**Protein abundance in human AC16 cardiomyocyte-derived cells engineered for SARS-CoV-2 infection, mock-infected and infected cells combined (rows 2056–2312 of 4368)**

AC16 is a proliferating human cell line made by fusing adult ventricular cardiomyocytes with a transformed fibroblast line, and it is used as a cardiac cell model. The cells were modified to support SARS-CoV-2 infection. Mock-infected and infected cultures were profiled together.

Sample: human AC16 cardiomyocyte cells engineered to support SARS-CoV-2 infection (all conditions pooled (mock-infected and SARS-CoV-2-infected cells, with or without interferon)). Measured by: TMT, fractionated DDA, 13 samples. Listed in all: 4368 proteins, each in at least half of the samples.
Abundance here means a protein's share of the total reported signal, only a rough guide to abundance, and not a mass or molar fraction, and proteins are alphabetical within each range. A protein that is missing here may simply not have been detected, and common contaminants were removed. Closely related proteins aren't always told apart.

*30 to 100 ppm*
- Acyl-coenzyme A thioesterase 1 (ACOT1/ACOT2)
- Acyl-coenzyme A thioesterase 13 (ACOT13)
- Acylphosphatase-1 (ACYP1)
- Disintegrin and metalloproteinase domain-containing protein 10 (ADAM10)
- Double-stranded RNA-specific editase 1 (ADARB1)
- Gamma-adducin (ADD3)
- ADP-ribosylhydrolase ARH3 (ADPRS)
- Adenylate kinase isoenzyme 6 (AK6)
- A-kinase anchor protein 8 (AKAP8)
- Aldo-keto reductase family 1 member C3 (AKR1C3)
- Mitochondrial 10-formyltetrahydrofolate dehydrogenase (ALDH1L2)
- Anaphase-promoting complex subunit 7 (ANAPC7)
- Ankyrin repeat and KH domain-containing protein 1 (ANKHD1)
- Ankyrin repeat and LEM domain-containing protein 2 (ANKLE2)
- AP-1 complex subunit gamma-1 (AP1G1)
- AP-3 complex subunit mu-1 (AP3M1)
- Acylamino-acid-releasing enzyme (APEH)
- MICOS complex subunit MIC26 (APOO)
- MICOS complex subunit MIC27 (APOOL)
- RNA helicase aquarius (AQR)
- ADP-ribosylation factor GTPase-activating protein 2 (ARFGAP2)
- Rho GTPase-activating protein 35 (ARHGAP35)
- Rho guanine nucleotide exchange factor 7 (ARHGEF7)
- E3 ubiquitin-protein ligase ARIH1 (ARIH1)
- cAMP-regulated phosphoprotein 19 (ARPP19)
- Set1/Ash2 histone methyltransferase complex subunit ASH2 (ASH2L)
- Probable bifunctional dTTP/UTP pyrophosphatase/methyltransferase protein (ASMTL)
- Tether containing UBX domain for GLUT4 (ASPSCR1)
- ATPase family AAA domain-containing protein 2 (ATAD2)
- Aurora kinase B (AURKB)
- Breast cancer anti-estrogen resistance protein 1 (BCAR1)
- Bleomycin hydrolase (BLMH)
- Vesicle transport protein SEC20 (BNIP1)
- BRO1 domain-containing protein BROX (BROX)
- TATA-binding protein-associated factor 172 (BTAF1)
- Protein BUD31 homolog (BUD31)
- Catalase (CAT)
- Coiled-coil domain-containing protein 25 (CCDC25)
- Coiled-coil domain-containing protein 50 (CCDC50)
- Coiled-coil domain-containing protein 93 (CCDC93)
- CD109 antigen (CD109)
- Cyclin-dependent kinase 2 (CDK2)
- Major centromere autoantigen B (CENPB)
- CGG triplet repeat-binding protein 1 (CGGBP1)
- Chromatin assembly factor 1 subunit A (CHAF1A)
- Charged multivesicular body protein 5 (CHMP5)
- Creatine kinase B-type (CKB)
- CCR4-NOT transcription complex subunit 3 (CNOT3)
- Protein canopy homolog 4 (CNPY4)
- COP9 signalosome complex subunit 5 (COPS5)
- COP9 signalosome complex subunit 7a (COPS7A)
- Cartilage-associated protein (CRTAP)
- Casein kinase I isoform alpha (CSNK1A1)
- Casein kinase I isoform delta (CSNK1D/CSNK1E)
- Dipeptidyl peptidase 1 (CTSC)
- CWF19-like protein 1 (CWF19L1)
- NADH-cytochrome b5 reductase 1 (CYB5R1)
- Cytochrome c1, heme protein, mitochondrial (CYC1)
- Cytochrome c (CYCS)
- Death domain-associated protein 6 (DAXX)
- Dynactin subunit 3 (DCTN3)
- Probable ATP-dependent RNA helicase DDX20 (DDX20)
- Probable ATP-dependent RNA helicase DDX47 (DDX47)
- Deoxyribose-phosphate aldolase (DERA)
- Pre-mRNA-splicing factor ATP-dependent RNA helicase PRP16 (DHX38)
- Disks large homolog 1 (DLG1)
- DnaJ homolog subfamily A member 3, mitochondrial (DNAJA3)
- DnaJ homolog subfamily B member 12 (DNAJB12)
- DnaJ homolog subfamily C member 10 (DNAJC10)
- Dolichol-phosphate mannosyltransferase subunit 1 (DPM1)
- Developmentally-regulated GTP-binding protein 2 (DRG2)
- Endothelin-converting enzyme 1 (ECE1)
- Enhancer of mRNA-decapping protein 3 (EDC3)
- EH domain-binding protein 1 (EHBP1)
- Translation initiation factor eIF2B subunit delta (EIF2B4)
- ER membrane protein complex subunit 2 (EMC2)
- Endoglin (ENG)
- Ephrin type-A receptor 2 (EPHA2)
- ESF1 homolog (ESF1)
- Exocyst complex component 7 (EXOC7)
- Exosome complex component RRP43 (EXOSC8)
- Oxaloacetate tautomerase FAHD1, mitochondrial (FAHD1)
- Protein FAM162A (FAM162A)
- Protein FAM98B (FAM98B)
- Mitochondrial fission 1 protein (FIS1)
- Flotillin-2 (FLOT2)
- Fragile X messenger ribonucleoprotein 1 (FMR1)
- Cyclin-G-associated kinase (GAK)
- Glutaredoxin-1 (GLRX)
- Glutaredoxin-related protein 5, mitochondrial (GLRX5)
- Cytokine-like nuclear factor N-PAC (GLYR1)
- Guanine nucleotide-binding protein-like 3-like protein (GNL3L)
- GRIP1-associated protein 1 (GRIPAP1)
- Hydroxyacylglutathione hydrolase, mitochondrial (HAGH)
- Heterogeneous nuclear ribonucleoprotein L-like (HNRNPLL)
- HCLS1-binding protein 3 (HS1BP3)
- Inositol monophosphatase 1 (IMPA1)
- Inosine-5'-monophosphate dehydrogenase 1 (IMPDH1)
- Interferon regulatory factor 2-binding protein 2 (IRF2BP2)
- Interferon regulatory factor 3 (IRF3)
- Ubiquitin-like protein ISG15 (ISG15)
- E3 ubiquitin-protein ligase Itchy homolog (ITCH)
- Transcription factor JunB (JUNB)
- Lysine-specific histone demethylase 1A (KDM1A)
- Kinesin-like protein KIF2A (KIF2A)
- Lysosome-associated membrane glycoprotein 1 (LAMP1)
- Ribosomal biogenesis protein LAS1L (LAS1L)
- LIM and cysteine-rich domains protein 1 (LMCD1)
- Protein-lysine 6-oxidase (LOX)
- Leucine-rich repeat-containing protein 57 (LRRC57)
- Acyl-protein thioesterase 2 (LYPLA2)
- Microtubule-associated protein 1 light chain 3 alpha (MAP1LC3A)
- Mitogen-activated protein kinase kinase kinase kinase 4 (MAP4K4)
- Microtubule-associated protein RP/EB family member 2 (MAPRE2)
- Cell surface glycoprotein MUC18 (MCAM)
- Mapk-regulated corepressor-interacting protein 1 (MCRIP1)
- NADP-dependent malic enzyme (ME1)
- NAD-dependent malic enzyme, mitochondrial (ME2)
- MICAL-like protein 1 (MICALL1)
- Mesoderm induction early response protein 1 (MIER1)
- Protein MIX23 (MIX23)
- Malectin (MLEC)
- Methylmalonyl-CoA mutase, mitochondrial (MMUT)
- Mortality factor 4-like protein 1 (MORF4L1)
- 3-mercaptopyruvate sulfurtransferase (MPST)
- rRNA methyltransferase 3, mitochondrial (MRM3)
- Large ribosomal subunit protein bL19m (MRPL19)
- Large ribosomal subunit protein mL40 (MRPL40)
- Large ribosomal subunit protein bL9m (MRPL9)
- Small ribosomal subunit protein mS22 (MRPS22)
- Small ribosomal subunit protein bS1m (MRPS28)
- Large ribosomal subunit protein mL65 (MRPS30)
- Myocardin-related transcription factor B (MRTFB)
- Diphosphomevalonate decarboxylase (MVD)
- Myosin regulatory light polypeptide 9 (MYL9)
- RNA cytidine acetyltransferase (NAT10)
- NADH dehydrogenase [ubiquinone] 1 alpha subcomplex subunit 7 (NDUFA7)
- NADH dehydrogenase [ubiquinone] 1 alpha subcomplex subunit 9, mitochondrial (NDUFA9)
- Acyl carrier protein, mitochondrial (NDUFAB1)
- NADH dehydrogenase [ubiquinone] 1 alpha subcomplex assembly factor 2 (NDUFAF2)
- Negative elongation factor A (NELFA)
- Na(+)/H(+) exchange regulatory cofactor NHE-RF2 (NHERF2)
- Protein Niban 1 (NIBAN1)
- Nicotinamide N-methyltransferase (NNMT)
- Nucleolar complex protein 2 homolog (NOC2L)
- Nucleolar protein 3 (NOL3)
- Ribosome biogenesis protein NOP53 (NOP53)
- Nuclear receptor-binding protein (NRBP1)
- Neuropilin-1 (NRP1)
- NudC domain-containing protein 2 (NUDCD2)
- Numb-like protein (NUMBL)
- UDP-N-acetylglucosamine--peptide N-acetylglucosaminyltransferase 110 kDa subunit (OGT)
- Phosphofurin acidic cluster sorting protein 1 (PACS1)
- Polyadenylate-binding protein-interacting protein 1 (PAIP1)
- Polyadenylate-binding protein-interacting protein 2 (PAIP2)
- [Pyruvate dehydrogenase [acetyl-transferring]]-phosphatase 1, mitochondrial (PDP1)
- Pyridoxal kinase (PDXK)
- Peflin (PEF1)
- Glycerol-3-phosphate phosphatase (PGP)
- 1-phosphatidylinositol 4,5-bisphosphate phosphodiesterase beta-3 (PLCB3)
- Perilipin-2 (PLIN2)
- Plastin-1 (PLS1)
- Plexin-B2 (PLXNB2)
- RNA-binding protein PNO1 (PNO1)
- Pyridoxine-5'-phosphate oxidase (PNPO)
- Protein O-glucosyltransferase 3 (POGLUT3)
- DNA polymerase delta catalytic subunit (POLD1)
- DNA polymerase epsilon subunit 3 (POLE3)
- DNA-directed RNA polymerase I subunit RPA49 (POLR1E)
- Periphilin-1 (PPHLN1)
- Peptidyl-prolyl cis-trans isomerase G (PPIG)
- Serine/threonine-protein phosphatase 2A catalytic subunit beta isoform (PPP2CB)
- Serine/threonine-protein phosphatase 2A 55 kDa regulatory subunit B alpha isoform (PPP2R2A)
- Protein phosphatase 3 catalytic subunit alpha (PPP3CA)
- Serine/threonine-protein phosphatase 4 regulatory subunit 2 (PPP4R2)
- PRKR-interacting protein 1 (PRKRIP1)
- Pre-mRNA-splicing factor 18 (PRPF18)
- Ribose-phosphate pyrophosphokinase 2 (PRPS2)
- Protein PRRC2A (PRRC2A)
- PSME3-interacting protein (PSME3IP1)
- Proteasome inhibitor PI31 subunit (PSMF1)
- Focal adhesion kinase 1 (PTK2)
- Protein tyrosine phosphatase type IVA 2 (PTP4A2/PTP4A1)
- Tyrosine-protein phosphatase non-receptor type 2 (PTPN2)
- Transcriptional regulator protein Pur-beta (PURB)
- Ras-related protein Rab-3B (RAB3B)
- Ras-related protein Rab-5B (RAB5B)
- Retinoblastoma-binding protein 5 (RBBP5)
- E3 ubiquitin-protein ligase RBBP6 (RBBP6)
- Reticulocalbin-2 (RCN2)
- REST corepressor 1 (RCOR1)
- E3 ubiquitin-protein ligase RING1 (RING1)
- E3 ubiquitin-protein ligase RNF114 (RNF114)
- RNA-binding protein with serine-rich domain 1 (RNPS1)
- Ribulose-phosphate 3-epimerase (RPE)
- RRP15-like protein (RRP15)
- Remodeling and spacing factor 1 (RSF1)
- RWD domain-containing protein 1 (RWDD1)
- Protein S100-A16 (S100A16)
- Protein transport protein Sec24A (SEC24A)
- Protein transport protein Sec61 subunit beta (SEC61B)
- Septin-8 (SEPTIN8)
- Splicing factor 3B subunit 5 (SF3B5)
- SH2 domain-containing protein 4A (SH2D4A)
- Endophilin-B2 (SH3GLB2)
- SHC-transforming protein 1 (SHC1)
- SHC SH2 domain-binding protein 1 (SHCBP1)
- Tricarboxylate transport protein, mitochondrial (SLC25A1)
- Electrogenic aspartate/glutamate antiporter SLC25A13, mitochondrial (SLC25A13)
- SLC35A4 upstream open reading frame protein (SLC35A4)
- SWI/SNF-related matrix-associated actin-dependent regulator of chromatin subfamily A member 1 (SMARCA1)
- SWI/SNF-related matrix-associated actin-dependent regulator of chromatin subfamily A member 2 (SMARCA2)
- Survival of motor neuron-related-splicing factor 30 (SMNDC1)
- Beta-2-syntrophin (SNTB2)
- Sorting nexin-27 (SNX27)
- Sperm-associated antigen 7 (SPAG7)
- Protein Spindly (SPDL1)
- Signal recognition particle 19 kDa protein (SRP19)
- Sulfiredoxin-1 (SRXN1)
- Translocon-associated protein subunit delta (SSR4)
- Serine/threonine-protein kinase 4 (STK4)
- Striatin (STRN)
- Striatin-4 (STRN4)
- E3 ubiquitin-protein ligase CHIP (STUB1)
- Succinate--CoA ligase [ADP-forming] subunit beta, mitochondrial (SUCLA2)
- SUN domain-containing protein 1 (SUN1)
- Nesprin-2 (SYNE2)
- Serine/threonine-protein kinase TAO3 (TAOK3)
- Transcriptional enhancer factor TEF-5 (TEAD3/TEAD1/TEAD4/…)
- Thy-1 membrane glycoprotein (THY1)
- Mitochondrial import inner membrane translocase subunit Tim9 (TIMM9)
- Translation machinery-associated protein 7 (TMA7/TMA7B)
- Transmembrane emp24 domain-containing protein 2 (TMED2)
- Transmembrane emp24 domain-containing protein 4 (TMED4)
- Transmembrane emp24 domain-containing protein 7 (TMED7)
- Tensin-3 (TNS3)
- DNA topoisomerase 2-beta (TOP2B)
- TRAF-type zinc finger domain-containing protein 1 (TRAFD1)
- E3 ubiquitin-protein ligase TRIM33 (TRIM33)
- E3 ubiquitin-protein ligase TRIM56 (TRIM56)
- Cdc42-interacting protein 4 (TRIP10)
- tRNA (adenine(58)-N(1))-methyltransferase catalytic subunit TRMT61A (TRMT61A)
- Translin (TSN)
- Ubiquitin-like protein 4A (UBL4A)
- E3 UFM1-protein ligase 1 (UFL1)
- Uridine 5'-monophosphate synthase (UMPS)
- Ubiquitin carboxyl-terminal hydrolase 9X (USP9X)
- Probable U3 small nucleolar RNA-associated protein 11 (UTP11)
- Vesicle-associated membrane protein 3 (VAMP3)
- Vasorin (VASN)
- WD repeat-containing protein 26 (WDR26)
- ATPase WRNIP1 (WRNIP1)
- YTH domain-containing family protein 1 (YTHDF1)
- Zinc finger CCCH domain-containing protein 7A (ZC3H7A)
- E3 ubiquitin-protein ligase ZFP91 (ZFP91)
- Zinc finger protein 593 (ZNF593)
- Protein ZNRD2 (ZNRD2)